Dual specificity protein kinase YAK1 (YAK1) in Saccharomyces cerevisiae [P14680]

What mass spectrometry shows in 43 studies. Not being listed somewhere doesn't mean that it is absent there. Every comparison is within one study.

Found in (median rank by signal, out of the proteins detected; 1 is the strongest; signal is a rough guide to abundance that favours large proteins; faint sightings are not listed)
- meiotic cells	no. 1200 of 2600 (1 study)
- cultured cells	no. 1800 of 3800 (35 studies, middle half 1400 to 2200)

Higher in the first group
- tunicamycin (4 h) vs untreated [wild-type Saccharomyces cerevisiae cells grown in SCD medium]: 3.3× (n=4)
- tunicamycin (4 h) vs untreated, in rpn4 deletion cells [wild-type Saccharomyces cerevisiae cells grown in SCD medium]: 2.2× (n=4)
- nitrogen limitation (C/N 30) vs carbon limitation [Saccharomyces cerevisiae chemostat cultures at dilution rate 0.2 per hour]: 1.5× (n=2)
- nitrogen limitation (C/N 50) vs carbon limitation [Saccharomyces cerevisiae chemostat cultures at dilution rate 0.2 per hour]: 2× (n=2)
- nitrogen limitation (C/N 115) vs carbon limitation [Saccharomyces cerevisiae chemostat cultures at dilution rate 0.2 per hour]: 2.4× (n=2)
- heat stress (39 C) vs unstressed [formaldehyde cross-linked total lysate (low-speed clarified) of Saccharomyces cerevisiae cells expressing Myc-tagged Tpk3]: 1.6× (n=3)
- 2 h glycerol at 37°C vs glucose, wild type [Saccharomyces cerevisiae BY4741 cells]: 2.1× (n=4)
- 8 mM DTT (2 h) vs untreated [whole-cell homogenate of Saccharomyces cerevisiae (strain SSY122) cells grown in SCD medium]: 2.5× (n=3)
- 2 ug/ml tunicamycin (3 h) vs untreated [whole-cell homogenate of Saccharomyces cerevisiae (strain SSY122) cells grown in SCD medium]: 2.5× (n=3)
- ethanol vs glucose as carbon source, wild type [Saccharomyces cerevisiae cells]: 5.3× (n=4)
- 37 °C vs 23 °C in wild type [mitochondria isolated from Saccharomyces cerevisiae YPH499 cells]: 1.5× (n=4)

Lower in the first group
- oleate vs glucose as carbon source [whole cells of Saccharomyces cerevisiae strain BY4741]: 1.6× (n=4)

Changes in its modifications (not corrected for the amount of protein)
- S127 phosphorylation (P14680): 8 days of starvation vs exponential growth, both untreated [Saccharomyces cerevisiae cells grown in SD medium]: 2.5× higher (n=3)
- S128 phosphorylation (P14680): 8 days of starvation vs exponential growth, both untreated [Saccharomyces cerevisiae cells grown in SD medium]: 2.4× higher (n=3)
- S128 phosphorylation (P14680): nitrogen starvation vs exponential growth, wild type [Saccharomyces cerevisiae wild-type cells grown in synthetic dextrose complete medium]: 2.4× higher (n=6)
- S240 phosphorylation (P14680): rapamycin for 1 h vs untreated, in npr1 deletion cells [Saccharomyces cerevisiae cells grown in synthetic dextrose complete medium]: 1.9× higher (n=3)
- S240 phosphorylation (P14680): heat shock vs exponential growth, both untreated [Saccharomyces cerevisiae cells grown in SD medium]: quantified only in exponential untreated (n=3)
- S240 phosphorylation (P14680): nitrogen starvation vs exponential growth, wild type [Saccharomyces cerevisiae wild-type cells grown in synthetic dextrose complete medium]: 1.9× higher (n=6)
- S247 phosphorylation (P14680): nitrogen starvation vs exponential growth, wild type [Saccharomyces cerevisiae wild-type cells grown in synthetic dextrose complete medium]: 1.8× lower (n=6)
- S302 phosphorylation (P14680): nitrogen starvation vs exponential growth, wild type [Saccharomyces cerevisiae wild-type cells grown in synthetic dextrose complete medium]: 1.9× higher (n=6)
- S659 phosphorylation (P14680): nitrogen starvation vs exponential growth, wild type [Saccharomyces cerevisiae wild-type cells grown in synthetic dextrose complete medium]: 2.5× lower (n=6)
- T288 phosphorylation (P14680): rim15 deletion vs wild type, both treated with rapamycin for 1 h [Saccharomyces cerevisiae cells grown in synthetic dextrose complete medium]: 2.5× lower (n=3)
- T288 phosphorylation (P14680): PKA inhibitor vs untreated, in exponential growth [Saccharomyces cerevisiae cells grown in SD medium]: 2.4× higher (n=3)
- T288 phosphorylation (P14680): 8 days of starvation vs exponential growth, both untreated [Saccharomyces cerevisiae cells grown in SD medium]: 11× higher (n=3)
- T288 phosphorylation (P14680): nitrogen starvation vs exponential growth, wild type [Saccharomyces cerevisiae wild-type cells grown in synthetic dextrose complete medium]: 1.8× lower (n=6)
- Y530 phosphorylation (P14680): 8 days of starvation vs exponential growth, both untreated [Saccharomyces cerevisiae cells grown in SD medium]: 2.3× higher (n=3)